Title: CDIP1 Cell death-inducing p53-target protein 1, Homo sapiens

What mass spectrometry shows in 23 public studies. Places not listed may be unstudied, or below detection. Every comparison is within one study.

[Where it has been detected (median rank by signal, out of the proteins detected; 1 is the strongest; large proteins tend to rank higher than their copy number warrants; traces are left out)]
* temporal cortex: no. 1500 of 5300 (1 study)
* cerebral cortex: no. 2400 of 6200 (2 studies, 1300 to 3500)
* Merkel cell carcinoma xenograft tumor (Homo sapiens with Mus musculus): no. 4300 of 11000 (1 study)
* iPSC-derived neurons: no. 4100 of 6600 (1 study)
* HepG2 cells: no. 3900 of 5600 (3 studies, 1900 to 4300)
* prefrontal cortex: no. 5700 of 8500 (1 study)
* induced pluripotent stem cells: no. 6400 of 9600 (1 study)
* embryoid bodies: no. 6700 of 9500 (1 study)
* iPSC-derived cardiomyocytes: no. 7300 of 11000 (1 study)

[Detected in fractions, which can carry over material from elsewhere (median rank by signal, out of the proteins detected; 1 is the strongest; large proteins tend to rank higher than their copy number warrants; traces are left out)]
* ARPE-19 cells, extracellular vesicles: no. 370 of 1700 (1 study)
* iPSC-derived motor neurons, synaptosomes: no. 910 of 3300 (1 study)

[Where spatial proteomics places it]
* endoplasmic reticulum (UniProt gives late endosome membrane and lysosome): HEK293 cells
* plasma membrane (UniProt gives late endosome membrane and lysosome): iNeurons

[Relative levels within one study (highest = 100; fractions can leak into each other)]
* pleura cancer cell lines 100, prostate cancer cell lines 21, bone cancer cell lines 21, thyroid cancer cells 6

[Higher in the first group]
* EBV infection (2 days) vs uninfected, in primary B cells isolated from human peripheral blood and cultured: 2.3× (n=3)
* EBV infection (4 days) vs uninfected, in primary B cells isolated from human peripheral blood and cultured: 2.1× (n=3)
* EBV infection (7 days) vs uninfected, in primary B cells isolated from human peripheral blood and cultured: 1.9× (n=3)
* EBV infection (14 days) vs uninfected, in primary B cells isolated from human peripheral blood and cultured: 2× (n=3)
* EZH2 inhibitor vs DMSO, in human OCI-Ly18 diffuse large B cell lymphoma cells: 1.7× (n=4)

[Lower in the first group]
* SARS-CoV-2 infection vs mock, in primary human brain astrocytes cultured from healthy cortical tissue: 1.6× (n=3)
* HIV-1 and SARS-CoV-2 co-infection vs mock, in primary human brain astrocytes cultured from healthy cortical tissue: 1.6× (n=3)

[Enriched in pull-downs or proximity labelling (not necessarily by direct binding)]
* ZDHHC7(L57G) vs wild-type ZDHHC7, both labelled with 20-Bz probe, in probe-labelled, click-enriched proteins from human HEK293T cells overexpressing ZDHHC7: quantified only in L57G mutant (n=4)
* alk-16 labelling vs DMSO, both hydroxylamine eluted, in click chemistry streptavidin pull-downs (hydroxylamine eluted) from human HEK293T cells: quantified only in alk-16 (n=3)

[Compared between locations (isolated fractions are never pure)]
* isolated cerebral vessels vs bulk cortical tissue, in cortical brain tissue of healthy adult humans: 4.3× lower (n=4)

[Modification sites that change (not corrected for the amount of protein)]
* S22 phosphorylation (Q9H305): MRTX1257 (72 h) vs DMSO, in human NCI-H358 lung cancer cells: 1.4× lower (n=4)
* S22 phosphorylation (Q9H305): vvDD-IL2 vaccinia virus infection vs mock, in human PANC-1 pancreatic carcinoma cells: 1.4× lower (n=4)